Sus scrofa TMEM43 – Transmembrane protein 43

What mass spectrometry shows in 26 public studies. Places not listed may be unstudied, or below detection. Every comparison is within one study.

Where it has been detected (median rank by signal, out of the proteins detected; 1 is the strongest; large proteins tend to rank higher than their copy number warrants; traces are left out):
- anterior pituitary cells [no. 120 of 6400 (1 study)]
- artery [no. 190 of 2100 (1 study)]
- breast [no. 210 of 2200 (1 study)]
- lung [no. 470 of 4600 (1 study)]
- endometrium [no. 520 of 5100 (1 study)]
- lung [no. 550 of 4200 (2 studies, 230 to 860)]
- lung lower lobe [no. 510 of 3200 (1 study)]
- small intestine submucosa [no. 350 of 1300 (1 study)]
- granulosa cells [no. 600 of 3700 (2 studies, 140 to 1100)]
- lung upper lobe [no. 570 of 2900 (1 study)]
- cecum [no. 740 of 3500 (1 study)]
- oocytes [no. 520 of 1700 (1 study)]
- kidney [no. 790 of 3300 (1 study)]
- pituitary gland [no. 1100 of 6400 (1 study)]
- proximal colon [no. 830 of 3500 (1 study)]
- pancreatic ductal organoids [no. 1300 of 8300 (1 study)]
- heart [no. 710 of 2400 (1 study)]
- airway leukocytes [no. 770 of 2400 (1 study)]
- IPEC-J2 cells [no. 760 of 2000 (1 study)]
- right atrium [no. 1200 of 5200 (1 study)]
- vocal fold [no. 730 of 1600 (1 study)]
- heart left ventricle [no. 1200 of 3500 (1 study)]
- left atrium [no. 1500 of 5200 (1 study)]
- pancreas [no. 1700 of 6500 (2 studies, 1500 to 1900)]
- IPEC-J2 cells (Sus scrofa with Salmonella enterica) [no. 960 of 2100 (1 study)]
- glomerulus [no. 820 of 1400 (1 study)]
- longissimus dorsi muscle [no. 1600 of 5100 (1 study)]
- right ventricle [no. 1800 of 5000 (1 study)]
- peripheral blood mononuclear cells [no. 1400 of 2800 (1 study)]
- caudate nucleus [no. 2000 of 5100 (1 study)]
- stomach pylorus [no. 1700 of 3000 (1 study)]
- stomach fundus [no. 1600 of 2400 (1 study)]
- left ventricle [no. 2300 of 5000 (1 study)]
- duodenum [no. 2000 of 3500 (1 study)]
- cerebral cortex [no. 2300 of 4600 (1 study)]
- liver [no. 3000 of 5600 (1 study)]

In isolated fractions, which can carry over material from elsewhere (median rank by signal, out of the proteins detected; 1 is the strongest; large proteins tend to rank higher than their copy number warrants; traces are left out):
- breast, decellularized extracellular matrix [no. 110 of 1300 (1 study)]
- artery, decellularized extracellular matrix [no. 220 of 2400 (1 study)]

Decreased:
- 6 months vs 0 months old, large-body Lijiang pigs, in longissimus dorsi muscle of large-body Lijiang pigs: 1.8× (n=3)
- 6 months vs 0 months old, small-body Lijiang pigs, in longissimus dorsi muscle of small-body Lijiang pigs: 1.8× (n=3)